== Proteome of erdafitinib-resistant versus parental human JMSU1 bladder cancer cells (1 to 405 of 1215) ==

JMSU1 is an FGFR1-amplified human muscle-invasive bladder cancer cell line. Erdafitinib is a pan-FGFR tyrosine kinase inhibitor. Resistant cells were obtained by culturing JMSU1 cells continuously in 5 µM erdafitinib for nine weeks and were compared with untreated parental cells by label-free whole-cell proteomics.

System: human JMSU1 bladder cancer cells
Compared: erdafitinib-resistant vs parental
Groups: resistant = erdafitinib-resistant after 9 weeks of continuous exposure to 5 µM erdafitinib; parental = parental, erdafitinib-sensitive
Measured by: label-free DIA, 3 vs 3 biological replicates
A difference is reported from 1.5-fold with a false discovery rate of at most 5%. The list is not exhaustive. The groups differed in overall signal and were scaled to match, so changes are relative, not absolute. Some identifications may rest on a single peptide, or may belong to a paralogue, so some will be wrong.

Of 9030 proteins compared, 656 were higher and 559 lower in “resistant” than in “parental”.

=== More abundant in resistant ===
gene	protein_id	name	fold_change	same_direction_in
ESM1	Q9NQ30	Endothelial cell-specific molecule 1	38×	3/3
NMES1	Q9C002	Normal mucosa of esophagus-specific gene 1 protein	29×	3/3
IL1A	P01583	Interleukin-1 alpha	25×	3/3
TAGLN3	Q9UI15	Transgelin-3	13×	3/3
UPP1	Q16831	Uridine phosphorylase 1	12×	3/3
HLA-DRB1	P01911	HLA class II histocompatibility antigen, DRB1 beta chain	11×	3/3
HMGA2	P52926	High mobility group protein HMGI-C	10×	3/3
FSCN1	Q16658	Fascin	9.7×	3/3
HLA-DRA	P01903	HLA class II histocompatibility antigen, DR alpha chain	8.8×	3/3
MX1	P20591	Interferon-induced GTP-binding protein Mx1	7.7×	3/3
TMCC3	Q9ULS5	Transmembrane and coiled-coil domain protein 3	7.3×	3/3
STK17A	Q9UEE5	Serine/threonine-protein kinase 17A	6.7×	3/3
ST7	Q9NRC1	Suppressor of tumorigenicity 7 protein	6.4×	3/3
SERPINB2	P05120	Plasminogen activator inhibitor 2	5.9×	3/3
ITGA2	P17301	Integrin alpha-2	5.8×	3/3
KBTBD8	Q8NFY9	Kelch repeat and BTB domain-containing protein 8	5.7×	3/3
LETM2	Q2VYF4	LETM1 domain-containing protein LETM2, mitochondrial	5.6×	3/3
DPP4	P27487	Dipeptidyl peptidase 4	5.6×	3/3
CCND3	P30281	G1/S-specific cyclin-D3	4.8×	3/3
DCBLD2	Q96PD2	Discoidin, CUB and LCCL domain-containing protein 2	4.7×	3/3
MDFIC	Q9P1T7	MyoD family inhibitor domain-containing protein	4.6×	3/3
NR3C2	P08235	Mineralocorticoid receptor	4.6×	3/3
IRAK2	O43187	Interleukin-1 receptor-associated kinase-like 2	4.5×	3/3
ELK3	P41970	ETS domain-containing protein Elk-3	4.4×	3/3
CA2	P00918	Carbonic anhydrase 2	4.4×	3/3
IFI6	P09912	Interferon alpha-inducible protein 6	4.3×	3/3
SMTN	P53814	Smoothelin	4.2×	3/3
MET	P08581	Hepatocyte growth factor receptor	4.1×	3/3
SOD2	P04179	Superoxide dismutase [Mn], mitochondrial	4.1×	3/3
MAPRE3	Q9UPY8	Microtubule-associated protein RP/EB family member 3	4×	3/3
FRMD4A	Q9P2Q2	FERM domain-containing protein 4A	3.9×	3/3
IL13RA2	Q14627	Interleukin-13 receptor subunit alpha-2	3.9×	3/3
BACE2	Q9Y5Z0	Beta-secretase 2	3.9×	3/3
ETS2	P15036	Protein C-ets-2	3.9×	3/3
MIEF1	L0R8F8	Mitochondrial ribosome and complex I assembly factor AltMIEF1	3.9×	3/3
TES	Q9UGI8	Testin	3.8×	3/3
FGF5	P12034	Fibroblast growth factor 5	3.8×	3/3
SYTL2	Q9HCH5	Synaptotagmin-like protein 2	3.7×	3/3
NAGS	Q8N159	N-acetylglutamate synthase, mitochondrial	3.7×	3/3
LOX	P28300	Protein-lysine 6-oxidase	3.7×	3/3
DUSP5	Q16690	Dual specificity protein phosphatase 5	3.7×	3/3
HLA-DPA1	P20036	HLA class II histocompatibility antigen, DP alpha 1 chain	3.6×	3/3
RPL22L1	Q6P5R6	Ribosomal protein eL22-like	3.6×	3/3
CCND1	P24385	G1/S-specific cyclin-D1	3.5×	3/3
SPRY4	Q9C004	Protein sprouty homolog 4	3.5×	3/3
JUN	P05412	Transcription factor Jun	3.5×	3/3
SERPINE1	P05121	Plasminogen activator inhibitor 1	3.5×	3/3
NR5A2	O00482	Nuclear receptor subfamily 5 group A member 2	3.5×	3/3
NXN	Q6DKJ4	Nucleoredoxin	3.4×	3/3
RAB27B	O00194	Ras-related protein Rab-27B	3.4×	3/3
FOSL1	P15407	Fos-related antigen 1	3.4×	3/3
STEAP2	Q8NFT2	Metalloreductase STEAP2	3.3×	3/3
CDCP1	Q9H5V8	CUB domain-containing protein 1	3.2×	3/3
NRP1	O14786	Neuropilin-1	3.2×	3/3
AKAP12	Q02952	A-kinase anchor protein 12	3.2×	3/3
MT1HL1/MT1H	P0DM35	Metallothionein 1H-like protein 1	3.2×	3/3
BNC1	Q01954	Zinc finger protein basonuclin-1	3.2×	3/3
NAV3	Q8IVL0	Neuron navigator 3	3.2×	3/3
MAFF	Q9ULX9	Transcription factor MafF	3.2×	3/3
ISG20	Q96AZ6	Interferon-stimulated gene 20 kDa protein	3.2×	3/3
SERPINB8	P50452	Serpin B8	3.1×	3/3
SLC7A2	P52569	Cationic amino acid transporter 2	3.1×	3/3
IFI16	Q16666	Gamma-interferon-inducible protein 16	3.1×	3/3
ARHGAP22	Q7Z5H3	Rho GTPase-activating protein 22	3.1×	3/3
FERMT1	Q9BQL6	Fermitin family homolog 1	3.1×	3/3
DSP	P15924	Desmoplakin	3.1×	3/3
BCAR1	P56945	Breast cancer anti-estrogen resistance protein 1	3×	3/3
CKLF	Q9UBR5	Chemokine-like factor	3×	3/3
NDRG1	Q92597	Protein NDRG1	3×	3/3
SOX9	P48436	Transcription factor SOX-9	3×	3/3
RAB36	O95755	Ras-related protein Rab-36	3×	3/3
ERRFI1	Q9UJM3	ERBB receptor feedback inhibitor 1	2.9×	3/3
PTGS2	P35354	Prostaglandin G/H synthase 2	2.9×	3/3
SMOX	Q9NWM0	Spermine oxidase	2.9×	3/3
RIGI	O95786	Antiviral innate immune response receptor RIG-I	2.9×	3/3
SPATA2L	Q8IUW3	Spermatogenesis-associated protein 2-like protein	2.9×	3/3
SPTBN2	O15020	Spectrin beta chain, non-erythrocytic 2	2.9×	3/3
TTC39C	Q8N584	Tetratricopeptide repeat protein 39C	2.9×	3/3
CENPE	Q02224	Centromere-associated protein E	2.8×	3/3
STK36	Q9NRP7	Serine/threonine-protein kinase 36	2.8×	3/3
BAIAP2L2	Q6UXY1	BAR/IMD domain-containing adapter protein 2-like 2	2.8×	3/3
PKIA	P61925	cAMP-dependent protein kinase inhibitor alpha	2.8×	3/3
DOCK4	Q8N1I0	Dedicator of cytokinesis protein 4	2.8×	3/3
NBL1	P41271	Neuroblastoma suppressor of tumorigenicity 1	2.8×	3/3
TRHDE	Q9UKU6	Thyrotropin-releasing hormone-degrading ectoenzyme	2.8×	3/3
EPHB2	P29323	Ephrin type-B receptor 2	2.8×	3/3
RIN2	Q8WYP3	Ras and Rab interactor 2	2.8×	3/3
PTGES	O14684	Prostaglandin E synthase	2.8×	3/3
TNC	P24821	Tenascin	2.8×	3/3
MME	P08473	Neprilysin	2.8×	3/3
CCN2	P29279	CCN family member 2	2.8×	3/3
MAP6D1	Q9H9H5	MAP6 domain-containing protein 1	2.7×	3/3
SFRP1	Q8N474	Secreted frizzled-related protein 1	2.7×	3/3
IER2	Q9BTL4	Immediate early response gene 2 protein	2.7×	3/3
LPXN	O60711	Leupaxin	2.7×	3/3
MT1F	P04733	Metallothionein-1F	2.7×	3/3
MCC	P23508	Colorectal mutant cancer protein	2.7×	3/3
PRDM8	Q9NQV8	PR domain zinc finger protein 8	2.7×	3/3
ANTXR2	P58335	Anthrax toxin receptor 2	2.7×	3/3
RUNX3	Q13761	Runt-related transcription factor 3	2.7×	3/3
GLIPR1	P48060	Glioma pathogenesis-related protein 1	2.7×	3/3
SEMA3A	Q14563	Semaphorin-3A	2.7×	3/3
NEDD4L	Q96PU5	E3 ubiquitin-protein ligase NEDD4-like	2.7×	3/3
KPNA5	O15131	Importin subunit alpha-6	2.7×	3/3
SLC8A1	P32418	Sodium/calcium exchanger 1	2.6×	3/3
KLHL21	Q9UJP4	Kelch-like protein 21	2.6×	3/3
SAMD9L	Q8IVG5	Sterile alpha motif domain-containing protein 9-like	2.6×	3/3
RIPK2	O43353	Receptor-interacting serine/threonine-protein kinase 2	2.6×	3/3
ALDH2	P05091	Aldehyde dehydrogenase, mitochondrial	2.6×	3/3
SRGAP1	Q7Z6B7	SLIT-ROBO Rho GTPase-activating protein 1	2.6×	3/3
SLC39A8	Q9C0K1	Metal cation symporter ZIP8	2.6×	3/3
PLA2G12A	Q9BZM1	Group XIIA secretory phospholipase A2	2.6×	3/3
CPEB4	Q17RY0	Cytoplasmic polyadenylation element-binding protein 4	2.6×	3/3
BNIP3	Q12983	BCL2/adenovirus E1B 19 kDa protein-interacting protein 3	2.5×	3/3
ST3GAL1	Q11201	CMP-N-acetylneuraminate-beta-galactosamide-alpha-2,3-sialyltransferase 1	2.5×	3/3
PDLIM1	O00151	PDZ and LIM domain protein 1	2.5×	3/3
RIMS2	Q9UQ26	Regulating synaptic membrane exocytosis protein 2	2.5×	3/3
FAM83B	Q5T0W9	Protein FAM83B	2.5×	3/3
SDSL	Q96GA7	Serine dehydratase-like	2.5×	3/3
MSI1	O43347	RNA-binding protein Musashi homolog 1	2.5×	3/3
LCP1	P13796	Plastin-2	2.5×	3/3
LAMB3	Q13751	Laminin subunit beta-3	2.5×	3/3
PAG1	Q9NWQ8	Phosphoprotein associated with glycosphingolipid-enriched microdomains 1	2.5×	3/3
MICAL2	O94851	[F-actin]-monooxygenase MICAL2	2.4×	3/3
AK5	Q9Y6K8	Adenylate kinase isoenzyme 5	2.4×	3/3
CASP1	P29466	Caspase-1	2.4×	3/3
BCAR3	O75815	Breast cancer anti-estrogen resistance protein 3	2.4×	3/3
OASL	Q15646	2'-5'-oligoadenylate synthase-like protein	2.4×	3/3
IRF2BP2	Q7Z5L9	Interferon regulatory factor 2-binding protein 2	2.4×	3/3
PALM2AKAP2	Q9Y2D5	PALM2-AKAP2 fusion protein	2.4×	3/3
RFTN1	Q14699	Raftlin	2.4×	3/3
C11orf24	Q96F05	Uncharacterized protein C11orf24	2.4×	3/3
GNG10	P50151	Guanine nucleotide-binding protein G(I)/G(S)/G(O) subunit gamma-10	2.4×	3/3
SAMD9	Q5K651	Sterile alpha motif domain-containing protein 9	2.4×	3/3
STAMBPL1	Q96FJ0	AMSH-like protease	2.4×	3/3
SETD9	Q8NE22	SET domain-containing protein 9	2.4×	2/2
STMN3	Q9NZ72	Stathmin-3	2.4×	3/3
RBIS	Q8N0T1	Ribosomal biogenesis factor	2.4×	3/3
GLIPR2	Q9H4G4	Golgi-associated plant pathogenesis-related protein 1	2.4×	3/3
SMIM10L1	P0DMW3	Small integral membrane protein 10-like protein 1	2.4×	3/3
CDKN2A	P42771	Cyclin-dependent kinase inhibitor 2A	2.3×	3/3
ISG15	P05161	Ubiquitin-like protein ISG15	2.3×	3/3
VLDLR	P98155	Very low-density lipoprotein receptor	2.3×	3/3
ARLN	Q8WVX3	Sarcoplasmic/endoplasmic reticulum calcium ATPase regulator ARLN	2.3×	3/3
MLLT3	P42568	Protein AF-9	2.3×	2/2
CERS1	P27544	Ceramide synthase 1	2.3×	3/3
BRI3	O95415	Membrane protein BRI3	2.3×	3/3
DPYSL3	Q14195	Dihydropyrimidinase-related protein 3	2.3×	3/3
SUSD5	O60279	Sushi domain-containing protein 5	2.3×	3/3
TRIM21	P19474	E3 ubiquitin-protein ligase TRIM21	2.3×	3/3
S100A2	P29034	Protein S100-A2	2.3×	3/3
TDG	Q13569	G/T mismatch-specific thymine DNA glycosylase	2.3×	3/3
LGALS8	O00214	Galectin-8	2.3×	3/3
ARID3B	Q8IVW6	AT-rich interactive domain-containing protein 3B	2.3×	3/3
FAM53C	Q9NYF3	Protein FAM53C	2.3×	3/3
TRIM36	Q9NQ86	E3 ubiquitin-protein ligase TRIM36	2.3×	3/3
CD59	P13987	CD59 glycoprotein	2.3×	3/3
MAP3K5	Q99683	Mitogen-activated protein kinase kinase kinase 5	2.3×	3/3

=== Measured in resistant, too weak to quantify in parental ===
gene	accession	description	replicates_detected
SMARCA2	P51531	SWI/SNF-related matrix-associated actin-dependent regulator of chromatin subfamily A member 2	3/3
CXCL2	P19875	C-X-C motif chemokine 2	3/3
HLA-DQB1	P01920	HLA class II histocompatibility antigen, DQ beta 1 chain	3/3
PITPNC1	Q9UKF7	Cytoplasmic phosphatidylinositol transfer protein 1	3/3
ETV5	P41161	ETS translocation variant 5	3/3
KLHDC7B	Q96G42	Kelch domain-containing protein 7B	3/3
CXCL1	P09341	Growth-regulated alpha protein	3/3
DMKN	Q6E0U4	Dermokine	3/3
NPAS2	Q99743	Neuronal PAS domain-containing protein 2	3/3
EPDR1	Q9UM22	Mammalian ependymin-related protein 1	3/3
PDE1C	Q14123	Dual specificity calcium/calmodulin-dependent 3',5'-cyclic nucleotide phosphodiesterase 1C	3/3
GFPT2	O94808	Glutamine--fructose-6-phosphate aminotransferase [isomerizing] 2	3/3
OAS2	P29728	2'-5'-oligoadenylate synthase 2	3/3
IQGAP2	Q13576	Ras GTPase-activating-like protein IQGAP2	3/3
IL1B	P01584	Interleukin-1 beta	3/3
MMP1	P03956	Interstitial collagenase	3/3
PGM5	Q15124	Phosphoglucomutase-like protein 5	3/3
DHRS2	Q13268	Dehydrogenase/reductase SDR family member 2, mitochondrial	3/3
NUDT11	Q96G61	Diphosphoinositol polyphosphate phosphohydrolase 3-beta	3/3
ZBTB18	Q99592	Zinc finger and BTB domain-containing protein 18	3/3
MCIDAS	D6RGH6	Multicilin	3/3
SYNPO	Q8N3V7	Synaptopodin	3/3
TMEM158	Q8WZ71	Transmembrane protein 158	3/3
CDKN1A	P38936	Cyclin-dependent kinase inhibitor 1	3/3
TRIM22	Q8IYM9	E3 ubiquitin-protein ligase TRIM22	3/3
SOX2	P48431	Transcription factor SOX-2	3/3
PRICKLE2	Q7Z3G6	Prickle-like protein 2	3/3
CXCL5	P42830	C-X-C motif chemokine 5	3/3
FRMD3	A2A2Y4	FERM domain-containing protein 3	3/3
DPYSL5	Q9BPU6	Dihydropyrimidinase-related protein 5	3/3
MX2	P20592	Interferon-induced GTP-binding protein Mx2	3/3
APBA2	Q99767	Amyloid-beta A4 precursor protein-binding family A member 2	3/3
ANXA10	Q9UJ72	Annexin A10	3/3
NUDT22	Q9BRQ3	Uridine diphosphate glucose pyrophosphatase NUDT22	3/3
SOCS2	O14508	Suppressor of cytokine signaling 2	3/3
OTULINL	Q9NUU6	Inactive ubiquitin thioesterase OTULINL	3/3
COL17A1	Q9UMD9	Collagen alpha-1(XVII) chain	3/3
RSAD2	Q8WXG1	S-adenosylmethionine-dependent nucleotide dehydratase RSAD2	3/3
KYNU	Q16719	Kynureninase	3/3
AFAP1L1	Q8TED9	Actin filament-associated protein 1-like 1	3/3
GLYCTK	Q8IVS8	Glycerate kinase	3/3
CDKL1	Q00532	Cyclin-dependent kinase-like 1	3/3
SLC25A23	Q9BV35	Mitochondrial adenyl nucleotide antiporter SLC25A23	3/3
FOXC1	Q12948	Forkhead box protein C1	3/3
SLC37A2	Q8TED4	Glucose-6-phosphate exchanger SLC37A2	3/3
CAMSAP3	Q9P1Y5	Calmodulin-regulated spectrin-associated protein 3	3/3
IFI27	P40305	Interferon alpha-inducible protein 27, mitochondrial	3/3
EGR1	P18146	Early growth response protein 1	3/3
E2F5	Q15329	Transcription factor E2F5	3/3
CXCL8	P10145	Interleukin-8	3/3
THBD	P07204	Thrombomodulin	3/3
PDIA2	Q13087	Protein disulfide-isomerase A2	3/3
GBX2	P52951	Homeobox protein GBX-2	3/3
ABCA1	O95477	Phospholipid-transporting ATPase ABCA1	3/3
HLA-DQA1	P01909	HLA class II histocompatibility antigen, DQ alpha 1 chain	3/3
USP18	Q9UMW8	Ubl carboxyl-terminal hydrolase 18	3/3
STX1A	Q16623	Syntaxin-1A	3/3
CALB1	P05937	Calbindin	3/3
PMP2/FABP4	P02689	Myelin P2 protein	3/3
ETV1	P50549	ETS translocation variant 1	3/3
TESK1	Q15569	Dual specificity testis-specific protein kinase 1	3/3

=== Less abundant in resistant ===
gene	protein_id	protein_name	fold_change	same_direction_in
PCSK9	Q8NBP7	Proprotein convertase subtilisin/kexin type 9	22×	3/3
CAVIN2	O95810	Caveolae-associated protein 2	14×	3/3
TGFBR3	Q03167	Transforming growth factor beta receptor type 3	8.6×	3/3
CADM4	Q8NFZ8	Cell adhesion molecule 4	8.4×	3/3
L1CAM	P32004	Neural cell adhesion molecule L1	7.7×	3/3
ATP1A3	P13637	Sodium/potassium-transporting ATPase subunit alpha-3	7.6×	3/3
THBS4	P35443	Thrombospondin-4	7.6×	3/3
COL6A2	P12110	Collagen alpha-2(VI) chain	7.5×	3/3
GPC1	P35052	Glypican-1	6.5×	3/3
MKX	Q8IYA7	Homeobox protein Mohawk	6.2×	3/3
RDH10	Q8IZV5	Retinol dehydrogenase 10	6.2×	3/3
IGFBP3	P17936	Insulin-like growth factor-binding protein 3	6.1×	3/3
IGF2	P01344	Insulin-like growth factor 2	5.8×	3/3
GDA	Q9Y2T3	Guanine deaminase	5.6×	3/3
ITGB4	P16144	Integrin beta-4	5.6×	3/3
INSIG1	O15503	Insulin-induced gene 1 protein	5.2×	3/3
ADA	P00813	Adenosine deaminase	5.2×	3/3
PROS1	P07225	Vitamin K-dependent protein S	5×	3/3
FZD2	Q14332	Frizzled-2	4.9×	3/3
FSTL1	Q12841	Follistatin-related protein 1	4.8×	3/3
CD55	P08174	Complement decay-accelerating factor	4.7×	3/3
CLDN3	O15551	Claudin-3	4.4×	3/3
LUM	P51884	Lumican	4.3×	2/2
ERBB3	P21860	Receptor tyrosine-protein kinase erbB-3	4×	2/2
SPARCL1	Q14515	SPARC-like protein 1	3.9×	3/3
FZD7	O75084	Frizzled-7	3.7×	3/3
FN1	P02751	Fibronectin	3.7×	3/3
DAB2	P98082	Disabled homolog 2	3.7×	3/3
PTPRS	Q13332	Receptor-type tyrosine-protein phosphatase S	3.7×	3/3
EFS	O43281	Embryonal Fyn-associated substrate	3.7×	2/2
CLDN11	O75508	Claudin-11	3.7×	3/3
DHRS3	O75911	Short-chain dehydrogenase/reductase 3	3.7×	3/3
TNFSF9	P41273	Tumor necrosis factor ligand superfamily member 9	3.5×	3/3
COMP	P49747	Cartilage oligomeric matrix protein	3.5×	2/2
HMGCS1	Q01581	Hydroxymethylglutaryl-CoA synthase, cytoplasmic	3.4×	3/3
NRG1	Q02297	Pro-neuregulin-1, membrane-bound isoform	3.4×	3/3
PTPRM	P28827	Receptor-type tyrosine-protein phosphatase mu	3.4×	3/3
EVI2A	P22794	Protein EVI2A	3.4×	3/3
SPP2	Q13103	Secreted phosphoprotein 24	3.4×	3/3
COL8A1	P27658	Collagen alpha-1(VIII) chain	3.4×	3/3
VSIR	Q9H7M9	V-type immunoglobulin domain-containing suppressor of T-cell activation	3.4×	2/2
ALDH7A1	P49419	Alpha-aminoadipic semialdehyde dehydrogenase	3.3×	3/3
PSG9	Q00887	Pregnancy-specific beta-1-glycoprotein 9	3.3×	3/3
TFPI	P10646	Tissue factor pathway inhibitor	3.3×	3/3
WNT5B	Q9H1J7	Protein Wnt-5b	3.2×	3/3
FADS2	O95864	Acyl-CoA 6-desaturase	3.2×	3/3
LAMC1	P11047	Laminin subunit gamma-1	3.2×	3/3
GPRC5B	Q9NZH0	G-protein coupled receptor family C group 5 member B	3.1×	3/3
SPINT2	O43291	Kunitz-type protease inhibitor 2	3.1×	3/3
ANTXR1	Q9H6X2	Anthrax toxin receptor 1	3.1×	3/3
CCDC80	Q76M96	Coiled-coil domain-containing protein 80	3.1×	2/2
THBS2	P35442	Thrombospondin-2	3.1×	3/3
EFEMP2	O95967	EGF-containing fibulin-like extracellular matrix protein 2	3.1×	3/3
OXTR	P30559	Oxytocin receptor	3.1×	3/3
PTGIS	Q16647	Prostacyclin synthase	3×	3/3
COL6A1	P12109	Collagen alpha-1(VI) chain	3×	3/3
GRAMD2B	Q96HH9	GRAM domain-containing protein 2B	2.9×	3/3
MID1	O15344	E3 ubiquitin-protein ligase Midline-1	2.9×	3/3
PDCD4	Q53EL6	Programmed cell death protein 4	2.9×	3/3
LAMA5	O15230	Laminin subunit alpha-5	2.8×	3/3
TMEM40	Q8WWA1	Transmembrane protein 40	2.8×	3/3
RNF144B	Q7Z419	E3 ubiquitin-protein ligase RNF144B	2.8×	3/3
ADAMTSL4	Q6UY14	ADAMTS-like protein 4	2.8×	3/3
OPLAH	O14841	5-oxoprolinase	2.7×	3/3
AXL	P30530	Tyrosine-protein kinase receptor UFO	2.7×	3/3
LXN	Q9BS40	Latexin	2.7×	2/2
EPHA5	P54756	Ephrin type-A receptor 5	2.7×	3/3
DNMT3B	Q9UBC3	DNA (cytosine-5)-methyltransferase 3B	2.7×	3/3
UBL7	Q96S82	Ubiquitin-like protein 7	2.7×	3/3
HSPG2	P98160	Basement membrane-specific heparan sulfate proteoglycan core protein	2.7×	3/3
TMEM59	Q9BXS4	Transmembrane protein 59	2.7×	3/3
PTPRD	P23468	Receptor-type tyrosine-protein phosphatase delta	2.7×	3/3
LIMA1	Q9UHB6	LIM domain and actin-binding protein 1	2.7×	3/3
PTPRJ	Q12913	Receptor-type tyrosine-protein phosphatase eta	2.7×	3/3
SERPINF1	P36955	Pigment epithelium-derived factor	2.6×	2/2
PTP4A3	O75365	Protein tyrosine phosphatase type IVA 3	2.6×	3/3
HMOX1	P09601	Heme oxygenase 1	2.6×	3/3
PAQR7	Q86WK9	Membrane progestin receptor alpha	2.6×	3/3
SLC6A9	P48067	Sodium- and chloride-dependent glycine transporter 1	2.6×	3/3
CPM	P14384	Carboxypeptidase M	2.6×	2/2
LRRC1	Q9BTT6	Leucine-rich repeat-containing protein 1	2.6×	3/3
PPM1H	Q9ULR3	Protein phosphatase 1H	2.5×	2/2
STEAP3	Q658P3	Metalloreductase STEAP3	2.5×	3/3
GAB2	Q9UQC2	GRB2-associated-binding protein 2	2.5×	3/3
B4GALT4	O60513	Beta-1,4-galactosyltransferase 4	2.5×	3/3
ITM2B	Q9Y287	Integral membrane protein 2B	2.5×	3/3
FBXO4	Q9UKT5	F-box only protein 4	2.5×	3/3
LAPTM4A	Q15012	Lysosomal-associated transmembrane protein 4A	2.5×	3/3
CDKN2C	P42773	Cyclin-dependent kinase 4 inhibitor C	2.5×	3/3
EZH1	Q92800	Histone-lysine N-methyltransferase EZH1	2.5×	3/3
MID1IP1	Q9NPA3	Mid1-interacting protein 1	2.5×	3/3
TM2D1	Q9BX74	TM2 domain-containing protein 1	2.5×	3/3
DAG1	Q14118	Dystroglycan 1	2.5×	3/3
BCAM	P50895	Basal cell adhesion molecule	2.4×	3/3
TIMP2	P16035	Metalloproteinase inhibitor 2	2.4×	3/3
BTD	P43251	Biotinidase	2.4×	3/3
SEMA3E	O15041	Semaphorin-3E	2.4×	3/3
CD83	Q01151	CD83 antigen	2.4×	3/3
LIFR	P42702	Leukemia inhibitory factor receptor	2.4×	3/3
FDFT1	P37268	Squalene synthase	2.4×	3/3
F3	P13726	Tissue factor	2.4×	3/3
THBS1	P07996	Thrombospondin-1	2.4×	3/3
NID1	P14543	Nidogen-1	2.4×	3/3
ZNF488	Q96MN9	Zinc finger protein 488	2.4×	3/3
LEPR	P48357	Leptin receptor	2.4×	3/3
GAB1	Q13480	GRB2-associated-binding protein 1	2.4×	3/3
DIPK2A	Q8NDZ4	Divergent protein kinase domain 2A	2.4×	3/3
ALCAM	Q13740	CD166 antigen	2.3×	3/3
FBLN1	P23142	Fibulin-1	2.3×	3/3
CRIM1	Q9NZV1	Cysteine-rich motor neuron 1 protein	2.3×	3/3
SLIT2	O94813	Slit homolog 2 protein	2.3×	3/3
DHX58	Q96C10	ATP-dependent RNA helicase DHX58	2.3×	3/3
RTN2	O75298	Reticulon-2	2.3×	2/2
SQLE	Q14534	Squalene monooxygenase	2.3×	3/3
TRIM47	Q96LD4	E3 ubiquitin-protein ligase TRIM47	2.3×	3/3
CLIC3	O95833	Chloride intracellular channel protein 3	2.3×	3/3
SMC1B	Q8NDV3	Structural maintenance of chromosomes protein 1B	2.3×	3/3
ENPP1	P22413	Ectonucleotide pyrophosphatase/phosphodiesterase family member 1	2.3×	3/3
GPSM2	P81274	G-protein-signaling modulator 2	2.3×	3/3
LYN	P07948	Tyrosine-protein kinase Lyn	2.3×	3/3
MYPN	Q86TC9	Myopalladin	2.2×	3/3
STAT3	P40763	Signal transducer and activator of transcription 3	2.2×	3/3
GSTM1	P09488	Glutathione S-transferase Mu 1	2.2×	3/3
HMGCR	P04035	3-hydroxy-3-methylglutaryl-coenzyme A reductase	2.2×	3/3
IRF2	P14316	Interferon regulatory factor 2	2.2×	3/3
MTFR1L	Q9H019	Mitochondrial fission regulator 1-like	2.2×	3/3
HECW2	Q9P2P5	E3 ubiquitin-protein ligase HECW2	2.2×	3/3
MACF1	Q9UPN3	Microtubule-actin cross-linking factor 1, isoforms 1/2/3/4/5	2.2×	3/3
ANP32E	Q9BTT0	Acidic leucine-rich nuclear phosphoprotein 32 family member E	2.2×	3/3
DHRS4	Q9BTZ2	Dehydrogenase/reductase SDR family member 4	2.2×	3/3
MYO18A	Q92614	Unconventional myosin-XVIIIa	2.2×	3/3
RGN	Q15493	Regucalcin	2.2×	2/2
PPL	O60437	Periplakin	2.2×	3/3
LRIG1	Q96JA1	Leucine-rich repeats and immunoglobulin-like domains protein 1	2.2×	3/3
LYPD3	O95274	Ly6/PLAUR domain-containing protein 3	2.2×	2/2
SLC29A2	Q14542	Equilibrative nucleoside transporter 2	2.2×	3/3
PTPRF	P10586	Receptor-type tyrosine-protein phosphatase F	2.2×	3/3
RGL3	Q3MIN7	Ral guanine nucleotide dissociation stimulator-like 3	2.2×	2/2
TNFAIP2	Q03169	Tumor necrosis factor alpha-induced protein 2	2.2×	3/3
GCLM	P48507	Glutamate--cysteine ligase regulatory subunit	2.2×	3/3
PLPP1	O14494	Phospholipid phosphatase 1	2.2×	3/3
H3-7	Q5TEC6	Histone H3-7	2.2×	3/3
HBP1	O60381	HMG box-containing protein 1	2.2×	3/3
GJC1	P36383	Gap junction gamma-1 protein	2.2×	3/3
CAVIN1	Q6NZI2	Caveolae-associated protein 1	2.2×	3/3
CYP27A1	Q02318	Sterol 26-hydroxylase, mitochondrial	2.2×	3/3
ALKBH7	Q9BT30	Alpha-ketoglutarate-dependent dioxygenase alkB homolog 7, mitochondrial	2.1×	3/3
GPX3	P22352	Glutathione peroxidase 3	2.1×	3/3
SPTLC2	O15270	Serine palmitoyltransferase 2	2.1×	3/3
MICB	Q29980	MHC class I polypeptide-related sequence B	2.1×	3/3
SMPDL3B	Q92485	Acid sphingomyelinase-like phosphodiesterase 3b	2.1×	3/3
IDI1	Q13907	Isopentenyl-diphosphate Delta-isomerase 1	2.1×	3/3
DHTKD1	Q96HY7	2-oxoadipate dehydrogenase complex component E1	2.1×	3/3
GSTM4	Q03013	Glutathione S-transferase Mu 4	2.1×	3/3
RBP7	Q96R05	Retinoid-binding protein 7	2.1×	3/3
SLFN11	Q7Z7L1	Schlafen family member 11	2.1×	3/3
CEMIP2	Q9UHN6	Cell surface hyaluronidase CEMIP2	2.1×	3/3

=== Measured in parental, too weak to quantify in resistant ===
symbol	accession	protein	replicates_detected
PARD6A	Q9NPB6	Partitioning defective 6 homolog alpha	3/3
SFXN5	Q8TD22	Sideroflexin-5	3/3
ALPP	P05187	Alkaline phosphatase, placental type	3/3
ZNF788P	Q6ZQV5	Putative KRAB domain-containing protein ZNF788	3/3
S100A4	P26447	Protein S100-A4	3/3
PARD3B	Q8TEW8	Partitioning defective 3 homolog B	3/3
KIRREL3	Q8IZU9	Kin of IRRE-like protein 3	3/3
GFRA1	P56159	GDNF family receptor alpha-1	3/3
TMEM37	Q8WXS4	Voltage-dependent calcium channel gamma-like subunit	3/3
SCARA3	Q6AZY7	Scavenger receptor class A member 3	3/3
ELF3	P78545	ETS-related transcription factor Elf-3	3/3
NEDD9	Q14511	Enhancer of filamentation 1	3/3
CDH3	P22223	Cadherin-3	3/3
TENM2	Q9NT68	Teneurin-2	3/3
IGFBP1	P08833	Insulin-like growth factor-binding protein 1	3/3
COL5A2	P05997	Collagen alpha-2(V) chain	3/3
AGTR1	P30556	Type-1 angiotensin II receptor	3/3
STAT5A	P42229	Signal transducer and activator of transcription 5A	3/3
ANKRD2	Q9GZV1	Ankyrin repeat domain-containing protein 2	3/3
FAM184A	Q8NB25	Protein FAM184A	3/3
PHLDA3	Q9Y5J5	Pleckstrin homology-like domain family A member 3	3/3
PRUNE2	Q8WUY3	Protein prune homolog 2	3/3
NTN4	Q9HB63	Netrin-4	3/3
WNT16	Q9UBV4	Protein Wnt-16	3/3
CSF1	P09603	Macrophage colony-stimulating factor 1	3/3
ZNF165	P49910	Zinc finger protein 165	3/3
PSG5	Q15238	Pregnancy-specific beta-1-glycoprotein 5	3/3
GLUD2	P49448	Glutamate dehydrogenase 2, mitochondrial	3/3
COL4A6	Q14031	Collagen alpha-6(IV) chain	3/3

The MET receptor tyrosine kinase is higher in resistant cells, alongside interferon-inducible proteins (MX1, IFI6, OAS2) and HLA class II chains, which fits persistent STAT1 signalling. Lower proteins include the receptor ERBB3, the IGF axis (IGF2, IGFBP3) and several matrix and adhesion proteins. The resistant cells are a drug-selected population grown over weeks, so some differences may reflect selection of subclones rather than the resistance mechanism itself.